Effect of CLPP knockdown in mouse embryonic fibroblasts treated with the mitochondrial transcription inhibitor IMT

Mouse embryonic fibroblasts were treated for 96 hours with CLPP-targeting or non-targeting siRNA, and both sets were then exposed to 1.5 mM IMT for 48 hours. IMT inhibits the mitochondrial RNA polymerase, which stops new assembly of respiratory chain complexes so they are gradually depleted. This comparison shows what CLPP does when oxidative phosphorylation complexes are being lost.

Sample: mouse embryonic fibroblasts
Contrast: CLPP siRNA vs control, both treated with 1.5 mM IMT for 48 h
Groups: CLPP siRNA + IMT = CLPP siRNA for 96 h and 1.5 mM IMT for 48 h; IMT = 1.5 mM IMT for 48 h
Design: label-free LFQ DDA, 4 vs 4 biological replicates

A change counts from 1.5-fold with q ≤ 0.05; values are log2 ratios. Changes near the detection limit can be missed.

Of 3698 proteins tested, 40 were higher and 25 lower in “CLPP siRNA + IMT” than in “IMT”.

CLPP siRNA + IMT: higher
Large ribosomal subunit protein uL1m (Mrpl1): +1.7; Large ribosomal subunit protein mL38 (Mrpl38): +1.6; Collagen alpha-1(V) chain (Col5a1): +1.4; Chondroitin sulfate proteoglycan 4 (Cspg4): +1.2; Fibronectin (Fn1): +1.2; Collagen alpha-2(V) chain (Col5a2): +1.2; Collagen alpha-1(I) chain (Col1a1): +1.1; Small ribosomal subunit protein mS23 (Mrps23): +1.0; Small ribosomal subunit protein mS22 (Mrps22): +1.0; Cell surface glycoprotein MUC18 (Mcam): +0.9; Cytochrome b-c1 complex subunit 1, mitochondrial (Uqcrc1): +0.9; Large ribosomal subunit protein bL21m (Mrpl21): +0.9; NADH dehydrogenase [ubiquinone] 1 alpha subcomplex subunit 6 (Ndufa6): +0.9; Collagen alpha-2(I) chain (Col1a2): +0.9; Small ribosomal subunit protein bS16m (Mrps16): +0.8; Small ribosomal subunit protein bS1m (Mrps28): +0.8; Structural maintenance of chromosomes protein 6 (Smc6): +0.8.
Small ribosomal subunit protein uS2m (Mrps2): +0.8; Transgelin (Tagln): +0.8; Calponin-1 (Cnn1): +0.8; Cytochrome b-c1 complex subunit 2, mitochondrial (Uqcrc2): +0.8; Small ribosomal subunit protein mS27 (Mrps27): +0.8; Procollagen C-endopeptidase enhancer 1 (Pcolce): +0.7; NADH dehydrogenase [ubiquinone] flavoprotein 1, mitochondrial (Ndufv1): +0.7; Filamin A-interacting protein 1-like (Filip1l): +0.7; Large ribosomal subunit protein uL14m (Mrpl14): +0.7; Neural cell adhesion molecule 1 (Ncam1): +0.7; Large ribosomal subunit protein uL29m (Mrpl47): +0.7; Biglycan (Bgn): +0.7; Extracellular matrix protein 1 (Ecm1): +0.7; Poliovirus receptor (Pvr): +0.6; Basement membrane-specific heparan sulfate proteoglycan core protein (Hspg2): +0.6; Large ribosomal subunit protein uL4m (Mrpl4): +0.6; Small ribosomal subunit protein uS17m (Mrps17): +0.6.
Actin, alpha cardiac muscle 1 (Actc1/Acta1): +0.6; Collagen alpha-1(XII) chain (Col12a1): +0.6; Small ribosomal subunit protein mS26 (Mrps26): +0.6; Caveolae-associated protein 2 (Cavin2): +0.6; Nocturnin (Noct): +0.6; Protein AF1q (Mllt11): +0.6.

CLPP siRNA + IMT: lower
Histone H1.1 (H1-1): -1.1; Glutathione S-transferase Mu 2 (Gstm2): -1.0; Large ribosomal subunit protein uL18m (Mrpl18): -1.0; Histone H2A.V (H2az2/H2az1): -0.9; Ganglioside GM2 activator (Gm2a): -0.9; Coiled-coil domain-containing protein 43 (Ccdc43): -0.9; Alpha-N-acetylgalactosaminidase (Naga): -0.9; N-acyl-aromatic-L-amino acid amidohydrolase (carboxylate-forming) (Acy3): -0.9; Histone H1.5 (H1-5): -0.8; Ribose-5-phosphate isomerase (Rpia): -0.8; Medium-chain acyl-CoA ligase ACSF2, mitochondrial (Acsf2): -0.7; Histone H1.2 (H1-2): -0.7; DNA methyltransferase 1-associated protein 1 (Dmap1): -0.7; Hematopoietic progenitor cell antigen CD34 (Cd34): -0.7; Retinol-binding protein 1 (Rbp1): -0.7; Monofunctional C1-tetrahydrofolate synthase, mitochondrial (Mthfd1l): -0.7; Short/branched chain specific acyl-CoA dehydrogenase, mitochondrial (Acadsb): -0.7.
Histone H1.0 (H1-0): -0.7; Caspase-6 (Casp6): -0.6; Isocitrate dehydrogenase [NADP] cytoplasmic (Idh1): -0.6; Cingulin (Cgn): -0.6; 2-amino-3-ketobutyrate coenzyme A ligase, mitochondrial (Gcat): -0.6; Succinate--CoA ligase [GDP-forming] subunit beta, mitochondrial (Suclg2): -0.6; H1 histone family, member X (H1f10): -0.6.

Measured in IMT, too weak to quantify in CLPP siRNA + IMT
ATP-dependent Clp protease proteolytic subunit, mitochondrial (Clpp): 4/4 replicates.

With CLPP knocked down, many mitochondrial ribosomal subunits and nuclear-encoded subunits of complexes I and III (Uqcrc1, Uqcrc2, Ndufa6, Ndufv1) are more abundant, suggesting that CLPP helps clear these proteins when they cannot assemble. Extracellular matrix proteins (collagens I and V, fibronectin, biglycan, Pcolce) and the contractile proteins transgelin and calponin-1 also rise, while linker histone H1 variants fall. Mrpl18 is an exception among the mitoribosomal proteins and decreases.